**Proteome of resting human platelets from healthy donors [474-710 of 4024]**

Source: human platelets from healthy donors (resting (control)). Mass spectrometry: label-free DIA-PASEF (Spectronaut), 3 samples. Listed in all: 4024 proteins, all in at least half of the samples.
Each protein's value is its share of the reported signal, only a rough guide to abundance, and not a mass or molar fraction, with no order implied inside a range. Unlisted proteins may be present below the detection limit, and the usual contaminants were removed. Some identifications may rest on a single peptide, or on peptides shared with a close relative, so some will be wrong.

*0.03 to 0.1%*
• AK1 [P00568]
• ARF5 [P84085]
• ARFIP1 [P53367]
• ARL8A [Q96BM9]
• ATP5F1D [P30049]
• ATP5ME [P56385]
• ATP8A1 [Q9Y2Q0]
• CAPNS1 [P04632]
• CCT5 [P48643]
• CCT7 [Q99832]
• CKAP5 [Q14008]
• CMPK1 [P30085]
• CMTM5 [Q96DZ9]
• CNN2 [Q99439]
• COPA [P53621]
• COX6B1 [P14854]
• DARS1 [P14868]
• DDT [P30046]
• DLST [P36957]
• DNM2 [P50570]
• DOK2 [O60496]
• ELOB [Q15370]
• ETFA [P13804]
• GSR [P00390]
• INPP5B [P32019]
• ISOC1 [Q96CN7]
• PCBP2 [Q15366]
• PDCD6IP [Q8WUM4]
• PDHA1 [P08559]
• PFKL [P17858]
• PRKCA [P17252]
• RAB1A [P62820]
• RAB2A [P61019]
• SH3BGRL2 [Q9UJC5]
• SPARC [P09486]
• STAT3 [P40763]
• TJP2 [Q9UDY2]
• TMSB4X [P62328]
• TMX1 [Q9H3N1]
• TST [Q16762]
• TUBB6 [Q9BUF5]
• USP17L5/USP17L15/USP17L10/… [A8MUK1]
• XPO7 [Q9UIA9]

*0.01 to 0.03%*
• ABHD14B [Q96IU4]
• ACADM [P11310]
• ACADVL [P49748]
• ACO1 [P21399]
• ACO2 [Q99798]
• ACP1 [P24666]
• ACTA1 [P68133]
• ACTN3 [Q08043]
• ACTR1A [P61163]
• ADD1 [P35611]
• ADH5 [P11766]
• AHCYL1 [O43865]
• AK3 [Q9UIJ7]
• ALAD [P13716]
• ANK1 [P16157]
• ANO6 [Q4KMQ2]
• ANXA3 [P12429]
• AP1B1 [Q10567]
• AP3B1 [O00203]
• ARAF [P10398]
• ARL6IP1 [Q15041]
• ATP5PO [P48047]
• ATP6V1B2 [P21281]
• BID [P55957]
• C1orf198 [Q9H425]
• C1QBP [Q07021]
• CALU [O43852]
• CAND1 [Q86VP6]
• CASP3 [P42574]
• CCS [O14618]
• CD151 [P48509]
• CD226 [Q15762]
• CD2AP [Q9Y5K6]
• CD63 [P08962]
• CDS2 [O95674]
• CDV3 [Q9UKY7]
• CEP290 [O15078]
• CEPT1 [Q9Y6K0]
• CISD2 [Q8N5K1]
• CMIP [Q8IY22]
• CMTM3 [Q96MX0]
• COPB1 [P53618]
• COX4I1 [P13073]
• COX6A1 [P12074]
• CPNE1 [Q99829]
• CPNE5 [Q9HCH3]
• CPNE8 [Q86YQ8]
• CTSA [P10619]
• CYB5B [O43169]
• CYRIB [Q9NUQ9]
• DAAM1 [Q9Y4D1]
• DAPP1 [Q9UN19]
• DDX6 [P26196]
• DLD [P09622]
• DNM3 [Q9UQ16]
• DOK1 [Q99704]
• DTD1 [Q8TEA8]
• DUSP3 [P51452]
• EEF1B2 [P24534]
• EIF4A1 [P60842]
• EIF4A2 [Q14240]
• EIF4B [P23588]
• EPS15 [P42566]
• ESD [P10768]
• ETF1 [P62495]
• ETFB [P38117]
• FCER1G [P30273]
• FH [P07954]
• FLOT1 [O75955]
• FN3K [Q9H479]
• FYN [P06241]
• GLO1 [Q04760]
• GMFG [O60234]
• GNAZ [P19086]
• GRAP2 [O75791]
• GSTK1 [Q9Y2Q3]
• GUCY1A1 [Q02108]
• HACD4 [Q5VWC8]
• HADH [Q16836]
• HLA-C [P10321]
• HSPE1 [P61604]
• HUWE1 [Q7Z6Z7]
• IDH1 [O75874]
• IRAG1 [Q9Y6F6]
• KALRN [O60229]
• KIF5B [P33176]
• KIF5C [O60282]
• KPNB1 [Q14974]
• LAMTOR3 [Q9UHA4]
• LMAN2 [Q12907]
• MAGED2 [Q9UNF1]
• MANF [P55145]
• MAPK1 [P28482]
• MCU [Q8NE86]
• ME2 [P23368]
• MINDY1 [Q8N5J2]
• MPST [P25325]
• MTHFD1 [P11586]
• MVP [Q14764]
• MYH11 [P35749]
• MYL4 [P12829]
• NAPG [Q99747]
• NAPRT [Q6XQN6]
• NBEAL2 [Q6ZNJ1]
• NCK2 [O43639]
• NCKAP1L [P55160]
• NCKIPSD [Q9NZQ3]
• NDUFV2 [P19404]
• NSFL1C [Q9UNZ2]
• OGDH [Q02218]
• PA2G4 [Q9UQ80]
• PCMT1 [P22061]
• PCYOX1L [Q8NBM8]
• PDK1 [Q15118]
• PDLIM5 [Q96HC4]
• PKLR [P30613]
• PLCG2 [P16885]
• PPM1A [P35813]
• PPM1F [P49593]
• PPP2CB [P62714]
• PPP3CB [P16298]
• PRKAA1 [Q13131]
• PRKACB [P22694]
• PRKAR2B [P31323]
• PRKCB [P05771]
• PRKCD [Q05655]
• PROS1 [P07225]
• PSMA4 [P25789]
• PSMA5 [P28066]
• PSMA6 [P60900]
• PSMB6 [P28072]
• PSMB8 [P28062]
• PSMC2 [P35998]
• PSMC3 [P17980]
• PSMD6 [Q15008]
• PTBP1 [P26599]
• PTK2 [Q05397]
• PTPN1 [P18031]
• PTPN11 [Q06124]
• PURA [Q00577]
• RAN [P62826]
• RASA1 [P20936]
• RENBP [P51606]
• RGCC [Q9H4X1]
• RGS18 [Q9NS28]
• RHEB [Q15382]
• RNH1 [P13489]
• RP2 [O75695]
• RPN2 [P04844]
• RTN2 [O75298]
• RTN3 [O95197]
• RUFY1 [Q96T51]
• RUVBL1 [Q9Y265]
• SEC22B [O75396]
• SEPTIN5 [Q99719]
• SEPTIN6 [Q14141]
• SERPINB8 [P50452]
• SH3GL1 [Q99961]
• SKAP2 [O75563]
• SLC25A24 [Q6NUK1]
• SLC44A1 [Q8WWI5]
• SLMAP [Q14BN4]
• SNAP29 [O95721]
• SND1 [Q7KZF4]
• SNX3 [O60493]
• SPCS2 [Q15005]
• SQOR [Q9Y6N5]
• SSR4 [P51571]
• STAT5A [P42229]
• STK39 [Q9UEW8]
• STK4 [Q13043]
• SYK [P43405]
• TAP2 [Q03519]
• TBC1D13 [Q9NVG8]
• TC2N [Q8N9U0]
• TKFC [Q3LXA3]
• TLN2 [Q9Y4G6]
• TM9SF2 [Q99805]
• TMED9 [Q9BVK6]
• TMEM63A [O94886]
• TOLLIP [Q9H0E2]
• TOM1L2 [Q6ZVM7]
• TRIM58 [Q8NG06]
• TUBB4A [P04350]
• UBE2O [Q9C0C9]
• UFD1 [Q92890]
• UNC45A [Q9H3U1]
• UQCRC2 [P22695]
• UQCRFS1 [P47985]
• UROD [P06132]
• USO1 [O60763]
• VAMP2 [P63027]
• WAS [P42768]
• XPNPEP1 [Q9NQW7]